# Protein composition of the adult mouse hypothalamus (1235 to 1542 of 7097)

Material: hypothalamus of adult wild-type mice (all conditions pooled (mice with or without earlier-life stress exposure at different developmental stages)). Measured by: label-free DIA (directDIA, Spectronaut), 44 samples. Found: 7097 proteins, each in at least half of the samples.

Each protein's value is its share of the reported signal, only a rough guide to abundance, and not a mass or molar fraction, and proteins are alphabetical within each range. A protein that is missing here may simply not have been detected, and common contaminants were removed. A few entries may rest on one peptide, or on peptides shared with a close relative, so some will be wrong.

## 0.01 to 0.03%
  Aarsd1 – Alanyl-tRNA editing protein Aarsd1
  Abcd3 – ATP-binding cassette sub-family D member 3
  Acaa1a – 3-ketoacyl-CoA thiolase A, peroxisomal
  Acadsb – Short/branched chain specific acyl-CoA dehydrogenase, mitochondrial
  Acadvl – Very long-chain specific acyl-CoA dehydrogenase, mitochondrial
  Aco1 – Cytoplasmic aconitate hydratase
  Acot13 – Acyl-coenzyme A thioesterase 13
  Acsl1 – Long-chain-fatty-acid--CoA ligase 1
  Acss1 – Acetyl-coenzyme A synthetase 2-like, mitochondrial
  Actr10 – Actin-related protein 10
  Adam23 – Disintegrin and metalloproteinase domain-containing protein 23
  Adsl – Adenylosuccinate lyase
  Adss1 – Adenylosuccinate synthetase isozyme 1
  Agfg1 – Arf-GAP domain and FG repeat-containing protein 1
  Agl – Glycogen debranching enzyme
  Agpat3 – 1-acyl-sn-glycerol-3-phosphate acyltransferase gamma
  Ahsg – Alpha-2-HS-glycoprotein
  Aimp1 – Aminoacyl tRNA synthase complex-interacting multifunctional protein 1
  Ak2 – Adenylate kinase 2, mitochondrial
  Aldh1a1 – Aldehyde dehydrogenase 1A1
  Aldh1b1 – Aldehyde dehydrogenase X, mitochondrial
  Aldh3a2 – Aldehyde dehydrogenase family 3 member A2
  Alyref – THO complex subunit 4
  Ank1 – Ankyrin-1
  Anp32a – Acidic leucine-rich nuclear phosphoprotein 32 family member A
  Apeh – Acylamino-acid-releasing enzyme
  App – Amyloid-beta precursor protein
  Appl1 – DCC-interacting protein 13-alpha
  Arfip2 – Arfaptin-2
  Arhgef7 – Rho guanine nucleotide exchange factor 7
  Arl1 – ADP-ribosylation factor-like protein 1
  Arpin – Arpin
  Arpp19 – cAMP-regulated phosphoprotein 19
  Atg3 – Ubiquitin-like-conjugating enzyme ATG3
  Atl2 – Atlastin-2
  Atp6ap2 – Renin receptor
  Atp8b5 – Phospholipid-transporting ATPase FetA
  Bag6 – Large proline-rich protein BAG6
  Bcap31 – B-cell receptor-associated protein 31
  Ca1 – Carbonic anhydrase 1
  Camk2g – Calcium/calmodulin-dependent protein kinase II gamma
  Caprin1 – Caprin-1
  Cars1 – Cysteine--tRNA ligase, cytoplasmic
  Cd99l2 – CD99 antigen-like protein 2
  Cdc42bpb – Serine/threonine-protein kinase MRCK beta
  Cdk18 – Cyclin-dependent kinase 18
  Cep170 – Centrosomal protein of 170 kDa
  Ces1c – Carboxylesterase 1C
  Cetn2 – Centrin-2
  Chl1 – Neural cell adhesion molecule L1-like protein
  Chp1 – Calcineurin B homologous protein 1
  Ckap5 – Cytoskeleton-associated protein 5
  Cltb – Clathrin light chain B
  Clybl – Citramalyl-CoA lyase, mitochondrial
  Cnn3 – Calponin-3
  Cntn2 – Contactin-2
  Copa – Coatomer subunit alpha
  Cops8 – COP9 signalosome complex subunit 8
  Coro1c – Coronin-1C
  Crabp1 – Cellular retinoic acid-binding protein 1
  Csnk2a2 – Casein kinase II subunit alpha'
  Cstb – Cystatin-B
  Ctsa – Lysosomal protective protein
  Cul5 – Cullin-5
  Cyb5r1 – NADH-cytochrome b5 reductase 1
  Dad1 – Dolichyl-diphosphooligosaccharide--protein glycosyltransferase subunit DAD1
  Dctn4 – Dynactin subunit 4
  Ddx17 – Probable ATP-dependent RNA helicase DDX17
  Dgkq – Diacylglycerol kinase theta
  Dhx15 – ATP-dependent RNA helicase DHX15
  Dhx9 – ATP-dependent RNA helicase A
  Diras1 – GTP-binding protein Di-Ras1
  Dld – Dihydrolipoyl dehydrogenase, mitochondrial
  Dlg1 – Disks large homolog 1
  Dnaja3 – DnaJ homolog subfamily A member 3, mitochondrial
  Dync1i1 – Cytoplasmic dynein 1 intermediate chain 1
  Eea1 – Early endosome antigen 1
  Eif3a – Eukaryotic translation initiation factor 3 subunit A
  Eif3b – Eukaryotic translation initiation factor 3 subunit B
  Eif3g – Eukaryotic translation initiation factor 3 subunit G
  Eif3h – Eukaryotic translation initiation factor 3 subunit H
  Eif4a1 – Eukaryotic initiation factor 4A-I
  Eif4a3 – Eukaryotic initiation factor 4A-III
  Eif4b – Eukaryotic translation initiation factor 4B
  Eif4g1 – Eukaryotic translation initiation factor 4 gamma 1
  Elavl1 – ELAV-like protein 1
  Elavl2 – ELAV-like protein 2
  Emc6 – ER membrane protein complex subunit 6
  Eml2 – Echinoderm microtubule-associated protein-like 2
  Epn1 – Epsin-1
  Eps15l1 – Epidermal growth factor receptor substrate 15-like 1
  Ermn – Ermin
  Ewsr1 – RNA-binding protein EWS
  Exoc8 – Exocyst complex component 8
  Fabp3 – Fatty acid-binding protein, heart
  Fahd2a – Oxaloacetate tautomerase Fahd2a, mitochondrial
  Farsa – Phenylalanine--tRNA ligase alpha subunit
  Farsb – Phenylalanine--tRNA ligase beta subunit
  Fech – Ferrochelatase
  Fkbp3 – Peptidyl-prolyl cis-trans isomerase FKBP3
  Fkbp8 – Peptidyl-prolyl cis-trans isomerase FKBP8
  Fsd1 – Fibronectin type III and SPRY domain-containing protein 1
  Fth1 – Ferritin heavy chain
  Fubp1 – Far upstream element-binding protein 1
  G3bp2 – Ras GTPase-activating protein-binding protein 2
  Gabrb2 – Gamma-aminobutyric acid receptor subunit beta-2
  Gal – Galanin peptides
  Gap43 – Neuromodulin
  Gclc – Glutamate--cysteine ligase catalytic subunit
  Gdap1l1 – Ganglioside-induced differentiation-associated protein 1-like 1
  Gdpd1 – Lysophospholipase D GDPD1
  Gga3 – ADP-ribosylation factor-binding protein GGA3
  Git1 – ARF GTPase-activating protein GIT1
  Gls – Glutaminase kidney isoform, mitochondrial
  Gm20441 – glutathione transferase
  Gnai3 – Guanine nucleotide-binding protein G(i) subunit alpha-3
  Grk2 – Beta-adrenergic receptor kinase 1
  Grm3 – Metabotropic glutamate receptor 3
  Gstz1 – Maleylacetoacetate isomerase
  H1-0 – Histone H1.0
  H1-3 – Histone H1.3
  Haghl – Hydroxyacylglutathione hydrolase-like protein
  Hcn2 – Potassium/sodium hyperpolarization-activated cyclic nucleotide-gated channel 2
  Hexb – Beta-hexosaminidase subunit beta
  Hgs – Hepatocyte growth factor-regulated tyrosine kinase substrate
  Hibch – 3-hydroxyisobutyryl-CoA hydrolase, mitochondrial
  Hnrnpa0 – Heterogeneous nuclear ribonucleoprotein A0
  Hnrnpab – Heterogeneous nuclear ribonucleoprotein A/B
  Hnrnpdl – Heterogeneous nuclear ribonucleoprotein D-like
  Hnrnph2 – Heterogeneous nuclear ribonucleoprotein H2
  Hnrnpll – Heterogeneous nuclear ribonucleoprotein L-like
  Hsd17b12 – Very-long-chain 3-oxoacyl-CoA reductase
  Hspa13 – Heat shock 70 kDa protein 13
  Ide – Insulin-degrading enzyme
  Ipo5 – Importin-5
  Iqsec1 – IQ motif and Sec7 domain 1
  Isca2 – Iron-sulfur cluster assembly 2 homolog, mitochondrial
  Itm2c – Integral membrane protein 2C
  Itsn1 – Intersectin-1
  Kif1b – Kinesin-like protein KIF1B
  L2hgdh – L-2-hydroxyglutarate dehydrogenase, mitochondrial
  Lingo1 – Leucine-rich repeat and immunoglobulin-like domain-containing nogo receptor-interacting protein 1
  Lrp1 – Prolow-density lipoprotein receptor-related protein 1
  Lrrc57 – Leucine-rich repeat-containing protein 57
  Lztfl1 – Leucine zipper transcription factor-like protein 1
  Macf1 – Actin cross-linking family 7
  Map1s – Microtubule-associated protein 1S
  Map2k2 – Dual specificity mitogen-activated protein kinase kinase 2
  Mark1 – Serine/threonine-protein kinase MARK1
  Mccc2 – Methylcrotonoyl-CoA carboxylase beta chain, mitochondrial
  Me2 – NAD-dependent malic enzyme, mitochondrial
  Metap2 – Methionine aminopeptidase 2
  Mff – Mitochondrial fission factor
  Mpp1 – 55 kDa erythrocyte membrane protein
  Mtdh – Protein LYRIC
  Mtx1 – Metaxin-1
  Mtx2 – Metaxin-2
  Myadm – Myeloid-associated differentiation marker
  Myh9 – Myosin-9
  Nampt – Nicotinamide phosphoribosyltransferase
  Nap1l4 – Nucleosome assembly protein 1-like 4
  Ndufaf4 – NADH dehydrogenase [ubiquinone] 1 alpha subcomplex assembly factor 4
  Ndufb3 – NADH dehydrogenase [ubiquinone] 1 beta subcomplex subunit 3
  Ndufb9 – NADH dehydrogenase [ubiquinone] 1 beta subcomplex subunit 9
  Ndufv3 – NADH:ubiquinone oxidoreductase core subunit V3
  Nebl – LIM zinc-binding domain-containing Nebulette
  Negr1 – Neuronal growth regulator 1
  Nf1 – Neurofibromin
  Nipsnap3b – Protein NipSnap homolog 3B
  Nit2 – Omega-amidase NIT2
  Nlgn3 – Neuroligin-3
  Nmt1 – Glycylpeptide N-tetradecanoyltransferase 1
  Nos1 – Nitric oxide synthase 1
  Npm1 – Nucleophosmin
  Nqo1 – NAD(P)H dehydrogenase [quinone] 1
  Nrcam – Neuronal cell adhesion molecule
  Nt5dc3 – 5'-nucleotidase domain-containing protein 3
  Numbl – Numb-like protein
  Or9g19 – Olfactory receptor 9G19
  Oscp1 – Protein OSCP1
  Pa2g4 – Proliferation-associated protein 2G4
  Pcca – Propionyl-CoA carboxylase alpha chain, mitochondrial
  Pcdh1 – Protocadherin 1
  Pck2 – Phosphoenolpyruvate carboxykinase [GTP], mitochondrial
  Pde1b – Dual specificity calcium/calmodulin-dependent 3',5'-cyclic nucleotide phosphodiesterase 1B
  Pdia4 – Protein disulfide-isomerase A4
  Pfas – Phosphoribosylformylglycinamidine synthase
  Pgm2l1 – Glucose 1,6-bisphosphate synthase
  Pitpna – Phosphatidylinositol transfer protein alpha isoform
  Pitpnc1 – Cytoplasmic phosphatidylinositol transfer protein 1
  Pitpnm1 – Membrane-associated phosphatidylinositol transfer protein 1
  Plaa – Phospholipase A-2-activating protein
  Plcxd3 – PI-PLC X domain-containing protein 3
  Pls3 – Plastin-3
  Plxna1 – Plexin-A1
  Plxna4 – Plexin-A4
  Pmm1 – Phosphomannomutase 1
  Ppfia1 – Ppfia1 protein
  Ppib – Peptidyl-prolyl cis-trans isomerase B
  Ppm1h – Protein phosphatase 1H
  Ppp2r5c – Serine/threonine-protein phosphatase 2A 56 kDa regulatory subunit gamma isoform
  Ppt1 – Palmitoyl-protein thioesterase 1
  Prkar1b – cAMP-dependent protein kinase type I-beta regulatory subunit
  Psd3 – PH and SEC7 domain-containing protein 3
  Psmc4 – 26S proteasome regulatory subunit 6B
  Psmd13 – 26S proteasome non-ATPase regulatory subunit 13
  Psmd14 – 26S proteasome non-ATPase regulatory subunit 14
  Psmd9 – 26S proteasome non-ATPase regulatory subunit 9
  Ptges2 – Prostaglandin E synthase 2
  Ptpra – Receptor-type tyrosine-protein phosphatase alpha
  Puf60 – Poly(U)-binding-splicing factor PUF60
  Pycr2 – Pyrroline-5-carboxylate reductase 2
  Rab26 – Ras-related protein Rab-26
  Rab27a – Ras-related protein Rab-27A
  Rab3gap1 – Rab3 GTPase-activating protein catalytic subunit
  Rab3gap2 – Rab3 GTPase-activating protein non-catalytic subunit
  Rab4a – Ras-related protein Rab-4A
  Rabggta – Geranylgeranyl transferase type-2 subunit alpha
  Rad23b – UV excision repair protein RAD23 homolog B
  Rasgrf2 – Ras-specific guanine nucleotide-releasing factor 2
  Rbmxl1/Rbmx – RNA binding motif protein, X-linked-like-1
  Reep1 – Receptor expression-enhancing protein 1
  Reep2 – Receptor expression-enhancing protein 2
  Rgs6 – Regulator of G-protein signaling 6
  Rgs7 – Regulator of G-protein signaling 7
  Rnf214 – RING finger protein 214
  Rnpep – Aminopeptidase B
  Rpl10 – Large ribosomal subunit protein uL16
  Rpl10a – Large ribosomal subunit protein uL1
  Rpl23 – Large ribosomal subunit protein uL14
  Rpl37a – Large ribosomal subunit protein eL43
  Rplp2 – Large ribosomal subunit protein P2
  Rps10 – Small ribosomal subunit protein eS10
  Rps15 – Small ribosomal subunit protein uS19
  Ruvbl1 – RuvB-like 1
  Ruvbl2 – RuvB-like 2
  Scrn1 – Secernin-1
  Scyl2 – SCY1-like protein 2
  Sec22b – Vesicle-trafficking protein SEC22b
  Sec23a – Protein transport protein Sec23A
  Sec61b – Protein transport protein Sec61 subunit beta
  Serpina1b – Alpha-1-antitrypsin 1-2
  Serpinb6 – Serpin B6
  Sh3bgrl2 – SH3 domain-binding glutamic acid-rich-like protein 2
  Sh3bgrl3 – SH3 domain-binding glutamic acid-rich-like protein 3
  Sh3gl3 – Endophilin-A3
  Slc17a6 – Vesicular glutamate transporter 2
  Slc2a1 – Solute carrier family 2, facilitated glucose transporter member 1
  Slc32a1 – Vesicular inhibitory amino acid transporter
  Slc4a10 – Sodium-driven chloride bicarbonate exchanger
  Slc6a7 – Sodium-dependent proline transporter
  Slc7a11 – Cystine/glutamate transporter
  Slc7a14 – Solute carrier family 7 member 14
  Smap2 – Stromal membrane-associated protein 2
  Sncg – Gamma-synuclein
  Snrnp70 – U1 small nuclear ribonucleoprotein 70 kDa
  Snta1 – Alpha-1-syntrophin
  Snu13 – NHP2-like protein 1
  Snx12 – Sorting nexin-12
  Snx2 – Sorting nexin-2
  Snx30 – Sorting nexin-30
  Snx4 – Sorting nexin-4
  Snx5 – Sorting nexin-5
  Sptb – Spectrin beta chain
  Srgap3 – SLIT-ROBO Rho GTPase-activating protein 3
  Stk24 – Serine/threonine-protein kinase 24
  Sub1 – Activated RNA polymerase II transcriptional coactivator p15
  Svip – Small VCP/p97-interacting protein
  Synj2bp – Synaptojanin-2-binding protein
  Syp – Synaptophysin
  Tars1 – Threonine--tRNA ligase 1, cytoplasmic
  Tf – Serotransferrin
  Tfg – TFG protein
  Thnsl1 – Threonine synthase-like 1
  Timm50 – Mitochondrial import inner membrane translocase subunit TIM50
  Timm8a1 – Mitochondrial import inner membrane translocase subunit Tim8 A
  Tktl1 – Transketolase-like protein 1
  Tmed7 – Transmembrane emp24 domain-containing protein 7
  Tmed9 – Transmembrane emp24 domain-containing protein 9
  Tmem14c – Transmembrane protein 14C
  Tmem30a – Cell cycle control protein 50A
  Tmx1 – Thioredoxin-related transmembrane protein 1
  Tmx2 – Thioredoxin-related transmembrane protein 2
  Tom1 – Target of Myb1 membrane trafficking protein
  Tpd52 – Tumor protein D52
  Tpm4 – Tropomyosin alpha-4 chain
  Trim3 – Tripartite motif-containing protein 3
  Tsc22d1 – TSC22 domain family protein 1
  Ttc7b – Tetratricopeptide repeat protein 7B
  Txn – Thioredoxin
  Txn2 – Thioredoxin, mitochondrial
  Txndc5 – Thioredoxin domain-containing protein 5
  Uba2 – SUMO-activating enzyme subunit 2
  Ubl4a – Ubiquitin-like protein 4A
  Ubxn1 – UBX domain-containing protein 1
  Uchl3 – Ubiquitin carboxyl-terminal hydrolase isozyme L3
  Uqcr10 – Cytochrome b-c1 complex subunit 9
  Uqcrh – Cytochrome b-c1 complex subunit 6, mitochondrial
  Uso1 – General vesicular transport factor p115
  Usp9x – Ubiquitin carboxyl-terminal hydrolase 9X
  Vta1 – Vacuolar protein sorting-associated protein VTA1 homolog
  Wdr47 – WD repeat-containing protein 47
  Wdr48 – WD repeat-containing protein 48
  Wfs1 – Wolframin
  Xpnpep1 – Xaa-Pro aminopeptidase 1
  Xpo7 – Exportin-7
  Yipf5 – Protein YIPF5
  Zc2hc1a – Zinc finger C2HC domain-containing protein 1A